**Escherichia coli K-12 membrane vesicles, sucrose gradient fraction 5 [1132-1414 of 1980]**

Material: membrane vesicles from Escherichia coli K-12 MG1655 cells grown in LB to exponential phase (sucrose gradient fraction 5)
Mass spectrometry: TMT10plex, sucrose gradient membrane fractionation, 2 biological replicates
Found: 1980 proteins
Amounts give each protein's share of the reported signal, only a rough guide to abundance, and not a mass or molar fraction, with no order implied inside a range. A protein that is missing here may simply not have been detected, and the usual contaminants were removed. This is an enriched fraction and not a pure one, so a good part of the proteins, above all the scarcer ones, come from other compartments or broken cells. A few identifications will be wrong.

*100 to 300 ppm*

| Symbol | Protein id | Description | Known location |
| --- | --- | --- | --- |
| acpP | P0A6A8 | Acyl carrier protein | cytoplasm |
| acuI | P26646 | Probable acrylyl-CoA reductase AcuI | cytoplasm |
| ade | P31441 | Adenine deaminase |  |
| agp | P19926 | Glucose-1-phosphatase | periplasm |
| alaC | P77434 | Glutamate-pyruvate aminotransferase AlaC | cytoplasm |
| aldB | P37685 | Aldehyde dehydrogenase B |  |
| araH | P0AE26 | L-arabinose transport system permease protein AraH | cell inner membrane |
| atoS | Q06067 | Signal transduction histidine-protein kinase AtoS | cell inner membrane |
| atpI | P0ABC0 | ATP synthase protein I | cell inner membrane |
| baeR | P69228 | Transcriptional regulatory protein BaeR | cytoplasm |
| ccmC | P0ABM1 | Heme exporter protein C | cell inner membrane |
| cycA | P0AAE0 | D-serine/D-alanine/glycine transporter | cell inner membrane |
| cyoE | P0AEA5 | Protoheme IX farnesyltransferase | cell inner membrane |
| cysA | P16676 | Sulfate/thiosulfate import ATP-binding protein CysA | cell inner membrane |
| cysK | P0ABK5 | Cysteine synthase A |  |
| ddlA | P0A6J8 | D-alanine--D-alanine ligase A | cytoplasm |
| dgcE | P38097 | Probable diguanylate cyclase DgcE | cell inner membrane |
| dhaL | P76014 | PEP-dependent dihydroxyacetone kinase, ADP-binding subunit DhaL | cytoplasm |
| dinG | P27296 | ATP-dependent DNA helicase DinG |  |
| dusA | P32695 | tRNA-dihydrouridine(20/20a) synthase |  |
| exuT | P0AA78 | Hexuronate transporter | cell inner membrane |
| fabR | P0ACU5 | HTH-type transcriptional repressor FabR | cytoplasm |
| fabY | P0ADQ2 | Probable acyltransferase FabY |  |
| fetA | P77279 | Probable iron export ATP-binding protein FetA | cell inner membrane |
| fhuE | P16869 | Hydroxamate siderophore receptor FhuE | cell outer membrane |
| flgH | P0A6S0 | Flagellar L-ring protein | cell outer membrane and bacterial flagellum basal body |
| fliI | P52612 | Flagellum-specific ATP synthase | cytoplasm |
| fre | P0AEN1 | NAD(P)H-flavin reductase |  |
| frsA | P04335 | Esterase FrsA |  |
| fsr | P52067 | Fosmidomycin resistance protein | cell inner membrane |
| fumC | P05042 | Fumarate hydratase class II | cytoplasm |
| gfcD | P75882 | Uncharacterized lipoprotein GfcD | cell membrane |
| gfcE | P0A932 | Putative polysaccharide export protein GfcE | cell outer membrane |
| glmU | P0ACC7 | Bifunctional protein GlmU | cytoplasm |
| glnL | P0AFB5 | Sensory histidine kinase/phosphatase NtrB | cytoplasm |
| glpG | P09391 | Rhomboid protease GlpG | cell inner membrane |
| glrR | P0AFU4 | Transcriptional regulatory protein GlrR | cytoplasm |
| gpmA | P62707 | 2,3-bisphosphoglycerate-dependent phosphoglycerate mutase |  |
| grpE | P09372 | Protein GrpE | cytoplasm |
| gsiD | P75799 | Glutathione transport system permease protein GsiD | cell inner membrane |
| gsk | P0AEW6 | Guanosine-inosine kinase |  |
| gss | P0AES0 | Bifunctional glutathionylspermidine synthetase/amidase |  |
| hemW | P52062 | Heme chaperone HemW | cytoplasm |
| holA | P28630 | DNA polymerase III subunit delta |  |
| holB | P28631 | DNA polymerase III subunit delta' |  |
| hypB | P0AAN3 | Hydrogenase maturation factor HypB |  |
| intA | P32053 | Prophage integrase IntA |  |
| iscU | P0ACD4 | Iron-sulfur cluster assembly scaffold protein IscU |  |
| ispH | P62623 | 4-hydroxy-3-methylbut-2-enyl diphosphate reductase |  |
| ivy | P0AD59 | Inhibitor of vertebrate lysozyme | periplasm |
| kbl | P0AB77 | 2-amino-3-ketobutyrate coenzyme A ligase |  |
| kdgR | P76268 | HTH-type transcriptional regulator KdgR | cytoplasm |
| kdpB | P03960 | Potassium-transporting ATPase ATP-binding subunit | cell inner membrane |
| kdsA | P0A715 | 2-dehydro-3-deoxyphosphooctonate aldolase | cytoplasm |
| livF | P22731 | High-affinity branched-chain amino acid transport ATP-binding protein LivF |  |
| lldP | P33231 | L-lactate permease | cell inner membrane |
| lsrR | P76141 | Transcriptional regulator LsrR | cytoplasm |
| malG | P68183 | Maltose/maltodextrin transport system permease protein MalG | cell inner membrane |
| malM | P03841 | Maltose operon periplasmic protein | periplasm |
| minE | P0A734 | Cell division topological specificity factor |  |
| moaB | P0AEZ9 | Molybdenum cofactor biosynthesis protein B |  |
| modB | P0AF01 | Molybdenum transport system permease protein ModB | cell inner membrane |
| mppA | P77348 | Periplasmic murein peptide-binding protein MppA | periplasm |
| mprA | P0ACR9 | Transcriptional repressor MprA |  |
| mrr | P24202 | Type IV methyl-directed restriction enzyme EcoKMrr |  |
| murA | P0A749 | UDP-N-acetylglucosamine 1-carboxyvinyltransferase | cytoplasm |
| murE | P22188 | UDP-N-acetylmuramoyl-L-alanyl-D-glutamate--2,6-diaminopimelate ligase | cytoplasm |
| nagB | P0A759 | Glucosamine-6-phosphate deaminase |  |
| nanX | P39352 | Sialic acid transporter NanX | cell inner membrane |
| napC | P0ABL5 | Cytochrome c-type protein NapC | cell inner membrane |
| napH | P33934 | Ferredoxin-type protein NapH | cell inner membrane |
| narL | P0AF28 | Nitrate/nitrite response regulator protein NarL |  |
| nikA | P33590 | Nickel-binding periplasmic protein | periplasm |
| nrdD | P28903 | Anaerobic ribonucleoside-triphosphate reductase |  |
| nrfC | P0AAK7 | Protein NrfC |  |
| nupG | P0AFF4 | Nucleoside permease NupG | cell inner membrane |
| panZ | P37613 | PanD regulatory factor |  |
| pbpC | P76577 | Penicillin-binding protein 1C | cell inner membrane |
| pckA | P22259 | Phosphoenolpyruvate carboxykinase (ATP) | cytoplasm |
| pepN | P04825 | Aminopeptidase N | cell inner membrane |
| pfkA | P0A796 | ATP-dependent 6-phosphofructokinase isozyme 1 | cytoplasm |
| pgm | P36938 | Phosphoglucomutase | cytoplasm |
| ppiB | P23869 | Peptidyl-prolyl cis-trans isomerase B | cytoplasm |
| ppsR | P0A8A4 | Phosphoenolpyruvate synthase regulatory protein |  |
| prfA | P0A7I0 | Peptide chain release factor RF1 | cytoplasm |
| prlC | P27298 | Oligopeptidase A |  |
| proQ | P45577 | RNA chaperone ProQ | cytoplasm |
| ptrA | P05458 | Protease 3 | periplasm |
| purC | P0A7D7 | Phosphoribosylaminoimidazole-succinocarboxamide synthase |  |
| recJ | P21893 | Single-stranded-DNA-specific exonuclease RecJ |  |
| rffH | P61887 | Glucose-1-phosphate thymidylyltransferase 2 |  |
| rnlA | P52129 | mRNA endoribonuclease toxin LS | cytoplasm |
| rpmD | P0AG51 | Large ribosomal subunit protein uL30 |  |
| slmA | P0C093 | Nucleoid occlusion factor SlmA | cytoplasm and nucleoid |
| speG | P0A951 | Spermidine N(1)-acetyltransferase | cytoplasm |
| srkA | P0C0K3 | Stress response kinase A | cytoplasm |
| sufC | P77499 | Probable ATP-dependent transporter SufC | cytoplasm |
| tar | P07017 | Methyl-accepting chemotaxis protein II | cell inner membrane |
| tdh | P07913 | L-threonine 3-dehydrogenase | cytoplasm |
| tktA | P27302 | Transketolase 1 |  |
| tsaB | P76256 | tRNA threonylcarbamoyladenosine biosynthesis protein TsaB | cytoplasm |
| ubiD | P0AAB4 | 3-octaprenyl-4-hydroxybenzoate carboxy-lyase | cell membrane |
| ubiG | P17993 | Ubiquinone biosynthesis O-methyltransferase | cytoplasm |
| ubiU | P45527 | Ubiquinone biosynthesis protein UbiU |  |
| udp | P12758 | Uridine phosphorylase | cytoplasm |
| uidC | Q47706 | Membrane-associated protein UidC | cell outer membrane |
| xerC | P0A8P6 | Tyrosine recombinase XerC | cytoplasm |
| yadS | P0AFP0 | UPF0126 inner membrane protein YadS | cell inner membrane |
| ybhS | P0AFQ2 | Probable multidrug ABC transporter permease YbhS | cell inner membrane |
| ybjJ | P75810 | Inner membrane protein YbjJ | cell inner membrane |
| ycbJ | P0AB03 | Uncharacterized protein YcbJ |  |
| ycfL | P75946 | Uncharacterized protein YcfL |  |
| ychO | P39165 | Uncharacterized protein YchO | periplasm |
| yciA | P0A8Z0 | Acyl-CoA thioester hydrolase YciA |  |
| yciO | P0AFR4 | Uncharacterized protein YciO |  |
| ydcD | P31991 | Uncharacterized protein YdcD |  |
| ydcT | P77795 | Uncharacterized ABC transporter ATP-binding protein YdcT |  |
| yecN | P64515 | Inner membrane protein YecN | cell inner membrane |
| yeeZ | P0AD12 | Protein YeeZ |  |
| yegT | P76417 | Putative nucleoside transporter YegT | cell inner membrane |
| yehR | P33354 | Uncharacterized lipoprotein YehR | cell membrane |
| yffR | P76549 | Uncharacterized protein YffR |  |
| ygdI | P65292 | Uncharacterized lipoprotein YgdI | cell membrane |
| ygdQ | P67127 | UPF0053 inner membrane protein YgdQ | cell inner membrane |
| yggT | P64564 | Uncharacterized protein YggT | cell membrane |
| yheT | P45524 | Putative esterase YheT |  |
| yhiD | P0AFV2 | Putative magnesium transporter YhiD | cell inner membrane |
| yhjX | P37662 | Uncharacterized MFS-type transporter YhjX | cell inner membrane |
| yicC | P23839 | Endoribonuclease YicC |  |
| yjeI | P0AF70 | Uncharacterized protein YjeI |  |
| yjeM | P39282 | Inner membrane transporter YjeM | cell inner membrane |
| yjiA | P24203 | Zinc chaperone YjiA |  |
| yjjX | P39411 | Inosine/xanthosine triphosphatase |  |
| ynbB | P76091 | Uncharacterized protein YnbB | cell membrane |
| yncE | P76116 | Uncharacterized protein YncE |  |
| ynfF | P77783 | Probable dimethyl sulfoxide reductase chain YnfF | cell membrane |
| yraR | P45469 | Putative NAD(P)-binding protein YraR |  |
| zapE | P64612 | Cell division protein ZapE | cytoplasm |

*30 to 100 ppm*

| Symbol | Accession | Description | Known location |
| --- | --- | --- | --- |
| aat | P0A8P1 | Leucyl/phenylalanyl-tRNA--protein transferase | cytoplasm |
| abpA | P52127 | Anti-bacteriophage protein A |  |
| abrB | P75747 | Putative regulator AbrB | cell inner membrane |
| adk | P69441 | Adenylate kinase | cytoplasm |
| ahpF | P35340 | Alkyl hydroperoxide reductase subunit F |  |
| amiA | P36548 | N-acetylmuramoyl-L-alanine amidase AmiA | periplasm |
| amiB | P26365 | N-acetylmuramoyl-L-alanine amidase AmiB | periplasm |
| amiC | P63883 | N-acetylmuramoyl-L-alanine amidase AmiC | periplasm |
| argO | P11667 | Arginine exporter protein ArgO | cell inner membrane |
| argP | P0A8S1 | HTH-type transcriptional regulator ArgP |  |
| btuF | P37028 | Vitamin B12-binding protein | periplasm |
| cdd | P0ABF6 | Cytidine deaminase |  |
| csrA | P69913 | Carbon storage regulator | cytoplasm |
| cusR | P0ACZ8 | Transcriptional regulatory protein CusR | cytoplasm |
| cvpA | P08550 | Colicin V production protein | cell inner membrane |
| cyoC | P0ABJ3 | Cytochrome bo(3) ubiquinol oxidase subunit 3 | cell inner membrane |
| cysE | P0A9D4 | Serine acetyltransferase | cytoplasm |
| cysN | P23845 | Sulfate adenylyltransferase subunit 1 |  |
| ddlB | P07862 | D-alanine--D-alanine ligase B | cytoplasm |
| dmlR | P76250 | HTH-type transcriptional regulator DmlR |  |
| dnaN | P0A988 | Beta sliding clamp | cytoplasm |
| drpB | P76334 | Cell division protein DrpB | cell inner membrane |
| dsbG | P77202 | Thiol:disulfide interchange protein DsbG | periplasm |
| dxr | P45568 | 1-deoxy-D-xylulose 5-phosphate reductoisomerase |  |
| engB | P0A6P7 | Probable GTP-binding protein EngB |  |
| fdhE | P13024 | Protein FdhE | cytoplasm |
| fecC | P15030 | Fe(3+) dicitrate transport system permease protein FecC | cell inner membrane |
| fis | P0A6R3 | DNA-binding protein Fis | cytoplasm and nucleoid |
| folE | P0A6T5 | GTP cyclohydrolase 1 |  |
| frmA | P25437 | S-(hydroxymethyl)glutathione dehydrogenase | cytoplasm |
| frr | P0A805 | Ribosome-recycling factor | cytoplasm |
| garD | P39829 | Galactarate dehydratase (L-threo-forming) |  |
| glk | P0A6V8 | Glucokinase | cytoplasm |
| glnH | P0AEQ3 | Glutamine-binding periplasmic protein | periplasm |
| glpR | P0ACL0 | Glycerol-3-phosphate regulon repressor |  |
| gltA | P0ABH7 | Citrate synthase |  |
| gltX | P04805 | Glutamate--tRNA ligase | cytoplasm |
| gnsB | P77695 | Protein GnsB |  |
| groES | P0A6F9 | Co-chaperonin GroES | cytoplasm |
| hprR | P76340 | Transcriptional regulatory protein HprR | cytoplasm |
| hpt | P0A9M2 | Hypoxanthine phosphoribosyltransferase | cytoplasm |
| hupA | P0ACF0 | DNA-binding protein HU-alpha | cytoplasm and nucleoid |
| hupB | P0ACF4 | DNA-binding protein HU-beta |  |
| hyaA | P69739 | Hydrogenase-1 small chain | cell inner membrane |
| hypD | P24192 | Hydrogenase maturation factor HypD |  |
| hypE | P24193 | Carbamoyl dehydratase HypE |  |
| ihfB | P0A6Y1 | Integration host factor subunit beta | cytoplasm |
| ilvB | P08142 | Acetolactate synthase isozyme 1 large subunit |  |
| ilvH | P00894 | Acetolactate synthase isozyme 3 small subunit |  |
| infA | P69222 | Translation initiation factor IF-1 | cytoplasm |
| iscR | P0AGK8 | HTH-type transcriptional regulator IscR |  |
| lapA | P0ACV4 | Lipopolysaccharide assembly protein A | cell inner membrane |
| ldhA | P52643 | D-lactate dehydrogenase |  |
| lplA | P32099 | Lipoate-protein ligase A | cytoplasm |
| lptM | P0ADN6 | LPS-assembly lipoprotein LptM | cell outer membrane |
| lpxD | P21645 | UDP-3-O-(3-hydroxymyristoyl)glucosamine N-acyltransferase |  |
| lrhA | P36771 | Probable HTH-type transcriptional regulator LrhA |  |
| lsrA | P77257 | Autoinducer 2 import ATP-binding protein LsrA | cell inner membrane |
| menB | P0ABU0 | 1,4-dihydroxy-2-naphthoyl-CoA synthase |  |
| menF | P38051 | Isochorismate synthase MenF |  |
| mepS | P0AFV4 | Murein DD-endopeptidase MepS/Murein LD-carboxypeptidase | cell outer membrane |
| miaA | P16384 | tRNA dimethylallyltransferase |  |
| minC | P18196 | Septum site-determining protein MinC |  |
| mliC | P28224 | Membrane-bound lysozyme inhibitor of C-type lysozyme | cell outer membrane |
| mnmA | P25745 | tRNA-specific 2-thiouridylase MnmA | cytoplasm |
| mpl | P37773 | UDP-N-acetylmuramate--L-alanyl-gamma-D-glutamyl-meso-2,6-diaminoheptandioate ligase | secreted |
| narY | P19318 | Respiratory nitrate reductase 2 beta chain | cell membrane |
| nikE | P33594 | Nickel import ATP-binding protein NikE | cell inner membrane |
| norR | P37013 | Anaerobic nitric oxide reductase transcription regulator NorR |  |
| oxyR | P0ACQ4 | DNA-binding transcriptional dual regulator OxyR |  |
| pcm | P0A7A5 | Protein-L-isoaspartate O-methyltransferase | cytoplasm |
| pepD | P15288 | Cytosol non-specific dipeptidase |  |
| pgpB | P0A924 | Phosphatidylglycerophosphatase B | cell inner membrane and cell outer membrane |
| phoP | P23836 | Transcriptional regulatory protein PhoP | cytoplasm |
| prmB | P39199 | Ribosomal protein uL3 glutamine methyltransferase |  |
| proC | P0A9L8 | Pyrroline-5-carboxylate reductase | cytoplasm |
| pspB | P0AFM9 | Phage shock protein B | cell inner membrane |
| purM | P08178 | Phosphoribosylformylglycinamidine cyclo-ligase | cytoplasm |
| purT | P33221 | Formate-dependent phosphoribosylglycinamide formyltransferase |  |
| radD | P33919 | Putative DNA repair helicase RadD |  |
| raiA | P0AD49 | Ribosome-associated inhibitor A |  |
| ratA | P0AGL5 | Ribosome association toxin RatA |  |
| rbsB | P02925 | Ribose import binding protein RbsB | periplasm |
| rdgC | P36767 | Recombination-associated protein RdgC | cytoplasm and nucleoid |
| recD | P04993 | RecBCD enzyme subunit RecD |  |
| rfbC | P37745 | dTDP-4-dehydrorhamnose 3,5-epimerase |  |
| rfbX | P37746 | Putative O-antigen transporter | cell inner membrane |
| ribA | P0A7I7 | GTP cyclohydrolase-2 |  |
| ribD | P25539 | Riboflavin biosynthesis protein RibD |  |
| rlmF | P75782 | Ribosomal RNA large subunit methyltransferase F | cytoplasm |
| rlmH | P0A8I8 | Ribosomal RNA large subunit methyltransferase H | cytoplasm |
| rlmI | P75876 | Ribosomal RNA large subunit methyltransferase I | cytoplasm |
| rlmJ | P37634 | Ribosomal RNA large subunit methyltransferase J |  |
| rluF | P32684 | Dual-specificity RNA pseudouridine synthase RluF |  |
| rnpA | P0A7Y8 | Ribonuclease P protein component |  |
| rsd | P0AFX4 | Regulator of sigma D | cytoplasm |
| rsmA | P06992 | Ribosomal RNA small subunit methyltransferase A | cytoplasm |
| rsmC | P39406 | Ribosomal RNA small subunit methyltransferase C | cytoplasm |
| rsxA | P0A766 | Ion-translocating oxidoreductase complex subunit A | cell inner membrane |
| rsxD | P76182 | Ion-translocating oxidoreductase complex subunit D | cell inner membrane |
| serA | P0A9T0 | D-3-phosphoglycerate dehydrogenase |  |
| sieB | P38392 | Superinfection exclusion protein B | cell inner membrane |
| sodA | P00448 | Superoxide dismutase [Mn] |  |
| ssb | P0AGE0 | Single-stranded DNA-binding protein |  |
| thrC | P00934 | Threonine synthase |  |
| topB | P14294 | DNA topoisomerase 3 |  |
| tyrB | P04693 | Aromatic-amino-acid aminotransferase | cytoplasm |
| ubiF | P75728 | 3-demethoxyubiquinol 3-hydroxylase | cytoplasm |
| ugpQ | P10908 | Glycerophosphodiester phosphodiesterase, cytoplasmic | cytoplasm |
| uhpB | P09835 | Signal transduction histidine-protein kinase/phosphatase UhpB | cell inner membrane |
| uspD | P0AAB8 | Universal stress protein D | cytoplasm |
| uvrC | P0A8G0 | UvrABC system protein C | cytoplasm |
| waaB | P27127 | Lipopolysaccharide 1,6-galactosyltransferase |  |
| wbbL | P36667 | Rhamnosyltransferase WbbL |  |
| wecC | P27829 | UDP-N-acetyl-D-mannosamine dehydrogenase |  |
| yadE | P31666 | Uncharacterized protein YadE |  |
| yafK | P0AA99 | Putative L,D-transpeptidase YafK |  |
| yafS | P75672 | Uncharacterized protein YafS |  |
| ybfA | P0AAU2 | Uncharacterized protein YbfA |  |
| ybgC | P0A8Z3 | Acyl-CoA thioester hydrolase YbgC | cell inner membrane |
| ybhA | P21829 | Pyridoxal phosphate phosphatase YbhA |  |
| ybhP | P0AAW1 | Uncharacterized protein YbhP |  |
| ycaL | P43674 | Metalloprotease YcaL | cell inner membrane |
| ydgK | P76180 | Inner membrane protein YdgK | cell inner membrane |
| yebQ | P76269 | Uncharacterized transporter YebQ | cell inner membrane |
| yeiB | P25747 | Uncharacterized protein YeiB | cell membrane |
| yfeH | P39836 | Putative symporter YfeH |  |
| yghB | P0AA60 | Inner membrane protein YghB | cell inner membrane |
| yghG | Q46835 | Lipoprotein YghG | cell outer membrane |
| yhaJ | P67660 | Probable HTH-type transcriptional regulator YhaJ |  |
| yhbY | P0AGK4 | RNA-binding protein YhbY | cytoplasm |
| yhhJ | P0AGH1 | Inner membrane transport permease YhhJ | cell inner membrane |
| yidQ | P0ADM4 | Uncharacterized protein YidQ |  |
| yieE | P0ADM8 | Uncharacterized protein YieE |  |
| yjaH | P32681 | Uncharacterized protein YjaH |  |
| yjjI | P37342 | Uncharacterized protein YjjI |  |
| yjjU | P39407 | Uncharacterized protein YjjU |  |
| ykgH | P77180 | Uncharacterized protein YkgH | cell membrane |
| ynaE | P76073 | Uncharacterized protein YnaE |  |
| ynfE | P77374 | Putative dimethyl sulfoxide reductase chain YnfE | cell membrane |
| yniA | P77739 | Probable ketoamine kinase YniA |  |
| ynjA | P76222 | Uncharacterized protein YnjA |  |
| yqhC | Q46855 | HTH-type transcriptional regulator YqhC |  |
| yrfG | P64636 | GMP/IMP nucleotidase YrfG |  |
| zraR | P14375 | Transcriptional regulatory protein ZraR | cytoplasm |